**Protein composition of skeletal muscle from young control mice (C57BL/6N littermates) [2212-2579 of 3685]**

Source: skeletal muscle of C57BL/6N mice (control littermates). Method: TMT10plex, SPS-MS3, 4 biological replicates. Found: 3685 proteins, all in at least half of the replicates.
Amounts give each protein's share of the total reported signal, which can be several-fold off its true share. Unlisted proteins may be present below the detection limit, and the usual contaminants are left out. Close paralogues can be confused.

| Gene | Description | Share (ppm) |
| --- | --- | --- |
| Snx18 | Sorting nexin-18 | 21 |
| Tnip1 | TNFAIP3-interacting protein 1 | 21 |
| Clptm1 | Putative lipid scramblase CLPTM1 | 21 |
| Mapkapk3 | MAP kinase-activated protein kinase 3 | 21 |
| Chmp1b1 | Charged multivesicular body protein 1B1 | 21 |
| Papln | Papilin | 21 |
| Ssu72 | RNA polymerase II subunit A C-terminal domain phosphatase SSU72 | 21 |
| Ubqln2 | Ubiquilin-2 | 21 |
| Gid8 | Glucose-induced degradation protein 8 homolog | 21 |
| Atp1b3 | Sodium/potassium-transporting ATPase subunit beta-3 | 21 |
| Apoc2 | Apolipoprotein C-II | 21 |
| Naa10/Naa11 | N-alpha-acetyltransferase 10 | 21 |
| Thyn1 | Thymocyte nuclear protein 1 | 21 |
| Atpaf1 | ATP synthase mitochondrial F1 complex assembly factor 1 | 21 |
| Eno2 | Gamma-enolase | 21 |
| H2bu2/H2bc26 | H2B.U histone 2 | 21 |
| Triap1 | TP53-regulated inhibitor of apoptosis 1 | 21 |
| Necap2 | Adaptin ear-binding coat-associated protein 2 | 21 |
| Mipep | Mitochondrial intermediate peptidase | 21 |
| Q9D937 | Uncharacterized protein C11orf98 homolog | 21 |
| Vps37a | Vacuolar protein sorting-associated protein 37A | 21 |
| Scaf8 | SR-related and CTD-associated factor 8 | 21 |
| Tmed9 | Transmembrane emp24 domain-containing protein 9 | 21 |
| Col4a1 | Collagen alpha-1(IV) chain | 21 |
| Matn2 | Matrilin-2 | 21 |
| Zranb2 | Zinc finger Ran-binding domain-containing protein 2 | 21 |
| Wiz | Protein Wiz | 21 |
| Osbpl1a | Oxysterol-binding protein-related protein 1 | 21 |
| Rela | Transcription factor p65 | 21 |
| Nt5c1a | Cytosolic 5'-nucleotidase 1A | 21 |
| Nup210 | Nuclear pore membrane glycoprotein 210 | 21 |
| Taok1 | Serine/threonine-protein kinase TAO1 | 21 |
| Vwf | von Willebrand factor | 20 |
| Tbc1d4 | TBC1 domain family member 4 | 20 |
| Pkn1 | Serine/threonine-protein kinase N1 | 20 |
| Cdk16 | Cyclin-dependent kinase 16 | 20 |
| Kctd12 | BTB/POZ domain-containing protein KCTD12 | 20 |
| Arrb1 | Beta-arrestin-1 | 20 |
| Exoc5 | Exocyst complex component 5 | 20 |
| Mfge8 | Lactadherin | 20 |
| Ccdc50 | Coiled-coil domain-containing protein 50 | 20 |
| Wdr44 | WD repeat-containing protein 44 | 20 |
| Ilf2 | Interleukin enhancer-binding factor 2 | 20 |
| Rab21 | Ras-related protein Rab-21 | 20 |
| Carhsp1 | Calcium-regulated heat stable protein 1 | 20 |
| Fn3krp | Ketosamine-3-kinase | 20 |
| Septin5 | Septin-5 | 20 |
| Ppig | Peptidyl-prolyl cis-trans isomerase G | 20 |
| Eml2 | Echinoderm microtubule-associated protein-like 2 | 20 |
| Lias | Lipoyl synthase, mitochondrial | 20 |
| Thy1 | Thy-1 membrane glycoprotein | 20 |
| Mtfp1 | Mitochondrial fission process protein 1 | 20 |
| Psmd10 | 26S proteasome non-ATPase regulatory subunit 10 | 20 |
| Exoc2 | Exocyst complex component 2 | 20 |
| Rgs10 | Regulator of G-protein signaling 10 | 20 |
| Nlrx1 | NLR family member X1 | 20 |
| Hspb3 | Heat shock protein beta-3 | 20 |
| Golim4 | Golgi integral membrane protein 4 | 20 |
| Phykpl | 5-phosphohydroxy-L-lysine phospho-lyase | 20 |
| Polb | DNA polymerase beta | 20 |
| Dut | Deoxyuridine 5'-triphosphate nucleotidohydrolase | 20 |
| Minpp1 | Multiple inositol polyphosphate phosphatase 1 | 20 |
| Ndrg3 | Protein NDRG3 | 20 |
| Timm23 | Mitochondrial import inner membrane translocase subunit Tim23 | 20 |
| Crtc3 | CREB-regulated transcription coactivator 3 | 19 |
| Loxl2 | Lysyl oxidase homolog 2 | 19 |
| Emc4 | ER membrane protein complex subunit 4 | 19 |
| Uck1 | Uridine-cytidine kinase 1 | 19 |
| Rer1 | Protein RER1 | 19 |
| Mrpl50 | Large ribosomal subunit protein mL50 | 19 |
| Ppp1cb | Serine/threonine-protein phosphatase PP1-beta catalytic subunit | 19 |
| Abracl | Costars family protein ABRACL | 19 |
| Rps26 | Small ribosomal subunit protein eS26 | 19 |
| Slc2a4 | Solute carrier family 2, facilitated glucose transporter member 4 | 19 |
| Gnl2 | Nucleolar GTP-binding protein 2 | 19 |
| Ttc19 | Tetratricopeptide repeat protein 19, mitochondrial | 19 |
| Rnf214 | RING finger protein 214 | 19 |
| Agps | Alkyldihydroxyacetonephosphate synthase, peroxisomal | 19 |
| Tbc1d1 | TBC1 domain family member 1 | 19 |
| Stim2 | Stromal interaction molecule 2 | 19 |
| Tmcc1 | Transmembrane and coiled-coil domains protein 1 | 19 |
| Rab3gap2 | Rab3 GTPase-activating protein non-catalytic subunit | 19 |
| Lman2 | Vesicular integral-membrane protein VIP36 | 19 |
| Znf622 | Cytoplasmic 60S subunit biogenesis factor ZNF622 | 19 |
| Rp2 | Protein XRP2 | 19 |
| Micu3 | Calcium uptake protein 3, mitochondrial | 19 |
| Eefsec | Selenocysteine-specific elongation factor | 19 |
| Sec61b | Protein transport protein Sec61 subunit beta | 19 |
| Ube2v1 | Ubiquitin-conjugating enzyme E2 variant 1 | 19 |
| Exosc6 | Exosome complex component MTR3 | 19 |
| Man2a2 | Alpha-mannosidase 2x | 19 |
| Pak1 | Serine/threonine-protein kinase PAK 1 | 19 |
| Wasl | Actin nucleation-promoting factor WASL | 19 |
| Nfib | Nuclear factor 1 B-type | 19 |
| Ubxn4 | UBX domain-containing protein 4 | 19 |
| Alpl | Alkaline phosphatase, tissue-nonspecific isozyme | 19 |
| Inpp4a | Inositol polyphosphate-4-phosphatase type I A | 19 |
| Impa2 | Inositol monophosphatase 2 | 19 |
| Slc35a4 |  | 19 |
| Prpsap1 | Phosphoribosyl pyrophosphate synthase-associated protein 1 | 19 |
| Ncoa5 | Nuclear receptor coactivator 5 | 19 |
| Golga1 | Golgin subfamily A member 1 | 19 |
| Eef1akmt1 | EEF1A lysine methyltransferase 1 | 19 |
| Tbcc | Tubulin-specific chaperone C | 19 |
| Xrcc1 | DNA repair protein XRCC1 | 18 |
| Arl8a | ADP-ribosylation factor-like protein 8A | 18 |
| Ppp1r11 | E3 ubiquitin-protein ligase PPP1R11 | 18 |
| Asns | Asparagine synthetase [glutamine-hydrolyzing] | 18 |
| Cpsf7 | Cleavage and polyadenylation specificity factor subunit 7 | 18 |
| Psme3ip1 | PSME3-interacting protein | 18 |
| Chmp2b | Charged multivesicular body protein 2b | 18 |
| Smyd3 | Histone-lysine N-methyltransferase SMYD3 | 18 |
| Dgkz | Diacylglycerol kinase | 18 |
| Itpr1 | Inositol 1,4,5-trisphosphate-gated calcium channel ITPR1 | 18 |
| Esyt2 | Extended synaptotagmin-2 | 18 |
| Psmg1 | Proteasome assembly chaperone 1 | 18 |
| Eng | Endoglin | 18 |
| Lsm2 | U6 snRNA-associated Sm-like protein LSm2 | 18 |
| Tbce | Tubulin-specific chaperone E | 18 |
| Kif5c | Kinesin heavy chain isoform 5C | 18 |
| Ncstn | Nicastrin | 18 |
| Nup107 | Nuclear pore complex protein Nup107 | 18 |
| Pdk1 | [Pyruvate dehydrogenase (acetyl-transferring)] kinase isozyme 1, mitochondrial | 18 |
| Cyfip1 | Cytoplasmic FMR1-interacting protein 1 | 18 |
| Nup155 | Nuclear pore complex protein Nup155 | 18 |
| Crtap | Cartilage-associated protein | 18 |
| Pecam1 | Platelet endothelial cell adhesion molecule | 18 |
| Zbtb20 | Zinc finger and BTB domain-containing protein 20 | 18 |
| Mavs | Mitochondrial antiviral-signaling protein | 18 |
| Chchd1 | Small ribosomal subunit protein mS37 | 18 |
| Aspm | Abnormal spindle-like microcephaly-associated protein homolog | 18 |
| Mapk3 | Mitogen-activated protein kinase 3 | 18 |
| Ptpn12 | Tyrosine-protein phosphatase non-receptor type 12 | 18 |
| Brox | BRO1 domain-containing protein BROX | 18 |
| Zfand5 | AN1-type zinc finger protein 5 | 18 |
| Map4k4 | Mitogen-activated protein kinase kinase kinase kinase 4 | 18 |
| Col22a1 | Collagen, type XXII, alpha 1 | 18 |
| Poglut1 | Protein O-glucosyltransferase 1 | 18 |
| Cpn2 | Carboxypeptidase N subunit 2 | 18 |
| Glb1 | Beta-galactosidase | 18 |
| Akap8 | A-kinase anchor protein 8 | 18 |
| Tma16 | Translation machinery-associated protein 16 | 17 |
| Rbmxl1 | RNA binding motif protein, X-linked-like-1 | 17 |
| Sparcl1 | SPARC-like protein 1 | 17 |
| Gtf3c2 | General transcription factor 3C polypeptide 2 | 17 |
| Fto | Alpha-ketoglutarate-dependent dioxygenase FTO | 17 |
| Lyn | Tyrosine-protein kinase Lyn | 17 |
| Pelo | Protein pelota homolog | 17 |
| Cpe | Carboxypeptidase E | 17 |
| Dock1 | Dedicator of cytokinesis protein 1 | 17 |
| Nfatc1 | Nuclear factor of activated T-cells, cytoplasmic 1 | 17 |
| Creld1 | Protein disulfide isomerase Creld1 | 17 |
| Uba3 | NEDD8-activating enzyme E1 catalytic subunit | 17 |
| Mknk1 | MAP kinase-interacting serine/threonine-protein kinase 1 | 17 |
| Agpat2 | 1-acyl-sn-glycerol-3-phosphate acyltransferase beta | 17 |
| Mmgt1 | ER membrane protein complex subunit 5 | 17 |
| Engase | Cytosolic endo-beta-N-acetylglucosaminidase | 17 |
| Acss2 | Acetyl-coenzyme A synthetase, cytoplasmic | 17 |
| Tbrg4 | FAST kinase domain-containing protein 4 | 17 |
| Mmp9 | Matrix metalloproteinase-9 | 17 |
| Aqp1 | Aquaporin-1 | 17 |
| Eef2k | Eukaryotic elongation factor 2 kinase | 17 |
| Commd3 | COMM domain-containing protein 3 | 17 |
| Strip1 | Striatin-interacting protein 1 | 17 |
| Egf | Pro-epidermal growth factor | 17 |
| Stx4 | Syntaxin-4 | 17 |
| Creb1 | Cyclic AMP-responsive element-binding protein 1 | 17 |
| Vps53 | Vacuolar protein sorting-associated protein 53 homolog | 17 |
| Dctn6 | Dynactin subunit 6 | 17 |
| Tgfb2 | Transforming growth factor beta-2 proprotein | 17 |
| Mrps14 | Small ribosomal subunit protein uS14m | 17 |
| Elp1 | Elongator complex protein 1 | 17 |
| Timm29 | Mitochondrial import inner membrane translocase subunit Tim29 | 17 |
| Plxdc2 | Plexin domain-containing protein 2 | 17 |
| Casp3 | Caspase-3 | 17 |
| Mrpl21 | Large ribosomal subunit protein bL21m | 16 |
| Rpa3 | Replication protein A 14 kDa subunit | 16 |
| Smap | Small acidic protein | 16 |
| Sumo1 | Small ubiquitin-related modifier 1 | 16 |
| Ppp6r1 | Serine/threonine-protein phosphatase 6 regulatory subunit 1 | 16 |
| Rabac1 | Prenylated Rab acceptor protein 1 | 16 |
| Cpsf3 | Cleavage and polyadenylation specificity factor subunit 3 | 16 |
| C5 | Complement C5 | 16 |
| Cadm3 | Cell adhesion molecule 3 | 16 |
| Ankfy1 | Rabankyrin-5 | 16 |
| Serping1 | Plasma protease C1 inhibitor | 16 |
| Csk | Tyrosine-protein kinase CSK | 16 |
| Dcun1d1 | DCN1-like protein 1 | 16 |
| Fstl1 | Follistatin-related protein 1 | 16 |
| Wnk2 | Serine/threonine-protein kinase WNK2 | 16 |
| Sipa1 | Signal-induced proliferation-associated protein 1 | 16 |
| Lyrm9 | LYR motif-containing protein 9 | 16 |
| Ina | Alpha-internexin | 16 |
| Ncf1 | Neutrophil cytosol factor 1 | 16 |
| Mrps24 | Small ribosomal subunit protein uS3m | 16 |
| Slc30a9 | Proton-coupled zinc antiporter SLC30A9, mitochondrial | 16 |
| Dus3l | tRNA-dihydrouridine(47) synthase [NAD(P)(+)]-like | 16 |
| Kti12 | Protein KTI12 homolog | 16 |
| Bag5 | BAG family molecular chaperone regulator 5 | 16 |
| Txnrd3 | Thioredoxin reductase 3 | 16 |
| 2310022A10Rik | Uncharacterized protein C19orf47 homolog | 16 |
| Fsd1l | FSD1-like protein | 16 |
| Thtpa | Thiamine-triphosphatase | 16 |
| Thap4 | Peroxynitrite isomerase THAP4 | 16 |
| Tfeb | Transcription factor EB | 16 |
| Surf1 | Surfeit locus protein 1 | 16 |
| Lcmt1 | Leucine carboxyl methyltransferase 1 | 16 |
| Mrps18b | Small ribosomal subunit protein mS40 | 16 |
| Gar1 | H/ACA ribonucleoprotein complex subunit 1 | 16 |
| Prmt7 | Protein arginine N-methyltransferase 7 | 16 |
| Leo1 | RNA polymerase-associated protein LEO1 | 16 |
| Ear2 | Eosinophil cationic protein 2 | 15 |
| Lig1 | DNA ligase 1 | 15 |
| Ppp2r3a | 3222402P14Rik protein | 15 |
| Mcl1 | Induced myeloid leukemia cell differentiation protein Mcl-1 homolog | 15 |
| Yipf5 | Protein YIPF5 | 15 |
| Nde1 | Nuclear distribution protein nudE homolog 1 | 15 |
| Yap1 | Transcriptional coactivator YAP1 | 15 |
| Tmtc3 | Protein O-mannosyl-transferase TMTC3 | 15 |
| Hdac4 | Histone deacetylase 4 | 15 |
| Mfn2 | Mitofusin-2 | 15 |
| Polr2e | DNA-directed RNA polymerases I, II, and III subunit RPABC1 | 15 |
| Pacs2 | Phosphofurin acidic cluster sorting protein 2 | 15 |
| Arpc1a | Actin-related protein 2/3 complex subunit 1A | 15 |
| Lancl1 | Glutathione S-transferase LANCL1 | 15 |
| Ppp6r2 | Serine/threonine-protein phosphatase 6 regulatory subunit 2 | 15 |
| Trim47 | E3 ubiquitin-protein ligase TRIM47 | 15 |
| Mical1 | [F-actin]-monooxygenase MICAL1 | 15 |
| Dcaf11 | DDB1- and CUL4-associated factor 11 | 15 |
| Tbc1d15 | TBC1 domain family member 15 | 15 |
| Tsn | Translin | 15 |
| Fam120c | Constitutive coactivator of PPAR-gamma-like protein 2 | 15 |
| Mrpl55 | Large ribosomal subunit protein mL55 | 15 |
| Psph | Phosphoserine phosphatase | 15 |
| Cd2bp2 | CD2 antigen cytoplasmic tail-binding protein 2 | 15 |
| Mrpl48 | Large ribosomal subunit protein mL48 | 15 |
| Slc25a51 | Mitochondrial nicotinamide adenine dinucleotide transporter SLC25A51 | 15 |
| Bcas3 | BCAS3 microtubule associated cell migration factor | 15 |
| Arhgap45 | Rho GTPase-activating protein 45 | 15 |
| Kalrn | Kalirin | 15 |
| Sec24b | SEC24 homolog B, COPII coat complex component | 15 |
| Ankle2 | Ankyrin repeat and LEM domain-containing protein 2 | 15 |
| Copz2 | Coatomer subunit zeta-2 | 15 |
| Pex39 | Peroxisomal biogenesis factor 39 | 15 |
| Ada | Adenosine deaminase | 15 |
| Ndel1 | Nuclear distribution protein nudE-like 1 | 15 |
| Snap23 | Synaptosomal-associated protein 23 | 15 |
| Znfx1 | NFX1-type zinc finger-containing protein 1 | 15 |
| Gatm | Glycine amidinotransferase, mitochondrial | 15 |
| Tmem223 | Transmembrane protein 223 | 15 |
| Senp7 | Sentrin-specific protease 7 | 15 |
| Sfswap | Splicing factor, suppressor of white-apricot homolog | 15 |
| Ube2a | Ubiquitin-conjugating enzyme E2 A | 15 |
| Ptgr1 | Prostaglandin reductase 1 | 15 |
| Actbl2 | Beta-actin-like protein 2 | 15 |
| Trmt112 | Multifunctional methyltransferase subunit TRM112-like protein | 15 |
| Osbpl6 | Oxysterol-binding protein-related protein 6 | 15 |
| Prkg1 | cGMP-dependent protein kinase 1 | 15 |
| Vps28 | Vacuolar protein sorting-associated protein 28 homolog | 15 |
| Crym | Ketimine reductase mu-crystallin | 14 |
| Acsl4 | Long-chain-fatty-acid--CoA ligase 4 | 14 |
| Atpaf2 | ATP synthase mitochondrial F1 complex assembly factor 2 | 14 |
| Ano6 | Anoctamin-6 | 14 |
| Otud7b | OTU domain-containing protein 7B | 14 |
| Amot | Angiomotin | 14 |
| Tarbp2 | RISC-loading complex subunit TARBP2 | 14 |
| Col28a1 | Collagen alpha-1(XXVIII) chain | 14 |
| Mrps10 | Small ribosomal subunit protein uS10m | 14 |
| Ube2h | Ubiquitin-conjugating enzyme E2 H | 14 |
| Dtd2 | D-aminoacyl-tRNA deacylase 2 | 14 |
| Mterf2 | Transcription termination factor 2, mitochondrial | 14 |
| Wwox | WW domain-containing oxidoreductase | 14 |
| Fitm1 | Fat storage-inducing transmembrane protein 1 | 14 |
| Stt3b | Dolichyl-diphosphooligosaccharide--protein glycosyltransferase subunit STT3B | 14 |
| Igfn1 | Immunoglobulin-like and fibronectin type III domain-containing protein 1 | 14 |
| Pom121 | Nuclear envelope pore membrane protein POM 121 | 14 |
| Hmmr | Hyaluronan mediated motility receptor | 14 |
| Mndal | Myeloid nuclear differentiation antigen like | 14 |
| Trappc9 | Trafficking protein particle complex subunit 9 | 14 |
| Tmco1 | Calcium load-activated calcium channel | 14 |
| Arf6 | ADP-ribosylation factor 6 | 14 |
| Cmpk2 | UMP-CMP kinase 2, mitochondrial | 14 |
| Tars2 | Threonine--tRNA ligase, mitochondrial | 14 |
| Dnajc1 | DnaJ homolog subfamily C member 1 | 14 |
| Tmsb15l | Thymosin beta 15b like | 14 |
| Cyp2d9 | Cytochrome P450 2D9 | 14 |
| Gtpbp4 | GTP-binding protein 4 | 14 |
| Nae1 | NEDD8-activating enzyme E1 regulatory subunit | 14 |
| Bpnt2 | Golgi-resident adenosine 3',5'-bisphosphate 3'-phosphatase | 14 |
| Chmp5 | Charged multivesicular body protein 5 | 14 |
| Slc1a5 | Neutral amino acid transporter B(0) | 14 |
| Ap1g1 | AP-1 complex subunit gamma-1 | 14 |
| Fnta | Protein farnesyltransferase/geranylgeranyltransferase type-1 subunit alpha | 14 |
| Q922M7 | Ashwin | 14 |
| Eif4e3 | Eukaryotic translation initiation factor 4E type 3 | 14 |
| Ptbp2 | Polypyrimidine tract-binding protein 2 | 14 |
| Itgam | Integrin alpha-M | 14 |
| Ctif | CBP80/20-dependent translation initiation factor | 14 |
| Brk1 | Protein BRICK1 | 14 |
| Gatc | Glutamyl-tRNA(Gln) amidotransferase subunit C, mitochondrial | 14 |
| Stx7 | Syntaxin-7 | 14 |
| Rrp9 | U3 small nucleolar RNA-interacting protein 2 | 14 |
| Slc44a2 | Choline transporter-like protein 2 | 14 |
| Oga | Protein O-GlcNAcase | 14 |
| Psmg3 | Proteasome assembly chaperone 3 | 14 |
| Pyurf | Protein preY, mitochondrial | 14 |
| Alg5 | Dolichyl-phosphate beta-glucosyltransferase | 14 |
| Bcat1 | Branched-chain-amino-acid aminotransferase, cytosolic | 14 |
| Rps6ka1 | Ribosomal protein S6 kinase alpha-1 | 14 |
| Hdac6 | Protein deacetylase HDAC6 | 14 |
| Tmx1 | Thioredoxin-related transmembrane protein 1 | 14 |
| Vps11 | Vacuolar protein sorting-associated protein 11 homolog | 14 |
| Dpp8 | Dipeptidyl peptidase 8 | 14 |
| Cdkn1c | Cyclin-dependent kinase inhibitor 1C | 14 |
| Gm45808 | Predicted gene 45808 | 13 |
| Niban2 | Protein Niban 2 | 13 |
| Lsm8 | U6 snRNA-associated Sm-like protein LSm8 | 13 |
| Chchd5 | Coiled-coil-helix-coiled-coil-helix domain-containing protein 5 | 13 |
| Steap4 | Metalloreductase STEAP4 | 13 |
| Tbx15 | T-box transcription factor TBX15 | 13 |
| Bcas1 | Breast carcinoma-amplified sequence 1 homolog | 13 |
| Tmlhe | Trimethyllysine dioxygenase, mitochondrial | 13 |
| Gabarapl1 | Gamma-aminobutyric acid receptor-associated protein-like 1 | 13 |
| Sp100 | Nuclear autoantigen Sp-100 | 13 |
| Gtf3c5 | General transcription factor 3C polypeptide 5 | 13 |
| Selenom | Selenoprotein M | 13 |
| Ppp1r18 | Phostensin | 13 |
| Mmab | Corrinoid adenosyltransferase MMAB | 13 |
| Ccpg1 | Cell cycle progression protein 1 | 13 |
| Itgb2 | Integrin beta-2 | 13 |
| Dcaf7 | DDB1- and CUL4-associated factor 7 | 13 |
| Tmem126a | Transmembrane protein 126A | 13 |
| Arhgef6 | Rho guanine nucleotide exchange factor 6 | 13 |
| Ddx20 | Probable ATP-dependent RNA helicase DDX20 | 13 |
| Icam2 | Intercellular adhesion molecule 2 | 13 |
| Cep170 | Centrosomal protein of 170 kDa | 13 |
| Ctnnbip1 | Beta-catenin-interacting protein 1 | 13 |
| Nt5dc3 | 5'-nucleotidase domain-containing protein 3 | 13 |
| Abhd12 | Lysophosphatidylserine lipase ABHD12 | 13 |
| Gimap8 | GTPase IMAP family member 8 | 13 |
| Gnl1 | Guanine nucleotide-binding protein-like 1 | 13 |
| Trim32 | E3 ubiquitin-protein ligase TRIM32 | 13 |
| Degs1 | Sphingolipid delta(4)-desaturase DES1 | 13 |
| Ccdc134 | Coiled-coil domain-containing protein 134 | 13 |
| Abhd16a | Phosphatidylserine lipase ABHD16A | 13 |
| Rabgef1 | Rab5 GDP/GTP exchange factor | 13 |
| Timm10b | Mitochondrial import inner membrane translocase subunit Tim10 B | 13 |
| Elac2 | Zinc phosphodiesterase ELAC protein 2 | 13 |
| Smox | Spermine oxidase | 13 |
| Nudt4 | Diphosphoinositol polyphosphate phosphohydrolase 2 | 13 |
| Arl2 | ADP-ribosylation factor-like protein 2 | 13 |
| Prkaa1 | 5'-AMP-activated protein kinase catalytic subunit alpha-1 | 13 |
| Lgals3bp | Galectin-3-binding protein | 13 |
| Ncf4 | Neutrophil cytosol factor 4 | 13 |
| Mrc2 | C-type mannose receptor 2 | 13 |
| Rflnb | Refilin-B | 13 |
| Pik3c3 | Phosphatidylinositol 3-kinase catalytic subunit type 3 | 13 |
| Tha1 | L-threonine aldolase | 13 |
| Fgfr1op2 | FGFR1 oncogene partner 2 homolog | 13 |
| S100a16 | Protein S100-A16 | 13 |
| Odr4 | Protein odr-4 homolog | 13 |
| Pgrmc2 | Membrane-associated progesterone receptor component 2 | 13 |
| Tmx4 | Thioredoxin-related transmembrane protein 4 | 13 |
| Tgfb1i1 | Transforming growth factor beta-1-induced transcript 1 protein | 13 |
| Mapk8 | Mitogen-activated protein kinase 8 | 13 |
| Ccz1 | Vacuolar fusion protein CCZ1 homolog | 13 |
| Hif1an | Hypoxia-inducible factor 1-alpha inhibitor | 13 |
| Ints12 | Integrator complex subunit 12 | 13 |